Asl (Argininosuccinate lyase) in Rattus norvegicus [P20673]

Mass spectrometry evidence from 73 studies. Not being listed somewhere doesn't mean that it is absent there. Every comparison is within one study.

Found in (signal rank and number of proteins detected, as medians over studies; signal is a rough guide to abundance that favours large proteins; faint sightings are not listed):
primary hepatocytes; no. 64 of 2200 (1 study)
liver; no. 180 of 3000 (14 studies, middle half 140 to 230)
kidney tubules; no. 260 of 5900 (1 study)
liver microtissues; no. 200 of 880 (1 study)
glomerulus; no. 540 of 6200 (1 study)
kidney; no. 470 of 4000 (6 studies, 180 to 540)
NR8383 cells; no. 530 of 3700 (2 studies, 490 to 560)
urine; no. 390 of 1900 (1 study)
cultured neuronal cells; no. 750 of 6300 (1 study)
neurointermediate lobe of pituitary; no. 880 of 7400 (2 studies, 870 to 880)
lateral septum; no. 730 of 3800 (1 study)
spermatids; no. 960 of 4200 (1 study)
PC12 cells; no. 920 of 3600 (3 studies, 240 to 1100)
spinal cord; no. 1200 of 5500 (4 studies, 240 to 1700)
NR8383 macrophages; no. 600 of 1300 (1 study)
spermatocytes; no. 1100 of 4300 (1 study)
testis; no. 1000 of 3000 (4 studies, 380 to 1500)
skeletal muscle; no. 1100 of 3400 (1 study)
INS-1E cells; no. 2200 of 10000 (1 study)
heart primordium; no. 1800 of 7200 (1 study)
lung; no. 1600 of 5100 (3 studies, 820 to 2000)
medial prefrontal cortex; no. 1600 of 4500 (1 study)
cortical neurons; no. 1700 of 4700 (1 study)
nucleus accumbens; no. 2000 of 5900 (2 studies, 1900 to 2000)
oligodendrocyte precursor cells; no. 1600 of 3400 (1 study)
Sertoli cells; no. 1900 of 4400 (1 study)
cardiomyocytes; no. 1800 of 4000 (3 studies, 980 to 2500)
cardiac fibroblasts; no. 1600 of 2800 (1 study)
heart left ventricle; no. 1800 of 3300 (1 study)
primitive heart tube; no. 2700 of 7100 (1 study)
spleen; no. 1700 of 2600 (1 study)
INS-1 cells; no. 2300 of 5000 (1 study)
right ventricle; no. 2400 of 5300 (1 study)
trigeminal ganglion; no. 2300 of 4800 (1 study)
hippocampus; no. 2600 of 5600 (5 studies, 660 to 3200)
left atrium; no. 2700 of 5600 (1 study)
brain; no. 2300 of 3900 (3 studies, 2300 to 3200)
prostate; no. 2300 of 3900 (1 study)
right atrium; no. 2800 of 5700 (1 study)
cerebellar white matter; no. 2600 of 4900 (1 study)
bone marrow mesenchymal stromal cells; no. 3200 of 7300 (1 study)
INS-1 832/13 cells; no. 2100 of 3200 (1 study)
left ventricle; no. 2800 of 5400 (1 study)
heart; no. 2600 of 4600 (5 studies, 780 to 2800)
frontal cortex; no. 3000 of 5800 (2 studies, 2900 to 3000)
cerebellum molecular layer; no. 2900 of 5100 (1 study)
astrocytes; no. 2400 of 3700 (1 study)
medial amygdala; no. 2800 of 4500 (1 study)
submandibular gland; no. 3200 of 4700 (1 study)

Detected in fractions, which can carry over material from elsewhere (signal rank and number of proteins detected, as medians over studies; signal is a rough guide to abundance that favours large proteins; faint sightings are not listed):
outer renal cortex, depleted of abundant proteins; no. 260 of 1500 (1 study)
juxtamedullary renal cortex, depleted of abundant proteins; no. 280 of 1500 (1 study)
PC12 cells, culture medium; no. 360 of 1900 (1 study)
cultured neuronal cells, culture medium; no. 550 of 2900 (1 study)
INS-1E cells, cytoplasm; no. 990 of 6800 (1 study)
liver, microsomes; no. 1100 of 5400 (1 study)

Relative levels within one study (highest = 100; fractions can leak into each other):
liver 100, kidney 46, testis 14, skeletal muscle 5, down to brain 3
kidney 100, testis 32, lung 14, skeletal muscle 9
liver 100, kidney 93, testis 21, brain 9
angiotumoroids 100, microvascular fragment spheroids 85, tumor cell spheroids 40
fractions of INS-1E cells: cytoplasm 100, whole 28, membranes 2, nucleus 2

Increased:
angiotumoroids of primary rat breast tumor cells co-cultured with adipose-derived microvascular fragments in low-attachment culture vs spheroids of primary rat breast tumor cells grown in low-attachment culture | angiotumoroid (tumor cells plus microvascular fragments) vs tumor cell spheroid | 2.3-fold (n=4)
membrane-enriched fraction of rat L6 myoblast cell line differentiated into myotubes | 3 days of differentiation vs undifferentiated myoblasts | 1.5-fold (n=3)
membrane-enriched fraction of rat L6 myoblast cell line differentiated into myotubes | 7-day myotubes vs undifferentiated myoblasts | 2.2-fold (n=3)
neonatal rat ventricular myocytes in culture | Tbx18 transduction vs GFP transduction | 1.5-fold (n=5)

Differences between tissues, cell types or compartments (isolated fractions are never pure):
Rattus norvegicus | brain vs liver | 12-fold lower (n=3)
femoral bone tissue of rats | defect callus with scaffold vs contralateral bone, diabetic rats, 21 days | 1.7-fold lower (n=4)
Rattus norvegicus INS-1E cells | cytoplasm vs total lysate | 2.6-fold higher (n=3)
Rattus norvegicus INS-1E cells | membrane fraction vs total lysate | 14-fold lower (n=3)
Rattus norvegicus INS-1E cells | nucleus vs total lysate | 19-fold lower (n=3)
Rattus norvegicus | kidney vs lung | 12-fold higher (n=8, technical repeats)
Rattus norvegicus | tubules vs glomeruli, after ex vivo perifusion | 2.6-fold higher (n=3)
Rattus norvegicus | liver vs brain | 31-fold higher (n=8, technical repeats)
Rattus norvegicus | lung vs kidney | 7.9-fold lower (n=4)
Rattus norvegicus | leg muscle vs kidney | 8.1-fold lower (n=4)
Rattus norvegicus | testis vs liver, both fresh frozen | 10-fold lower (n=4)
Rattus norvegicus | testis vs kidney | 3-fold lower (n=4)
Rattus norvegicus | testis vs liver | 4.6-fold lower (n=3)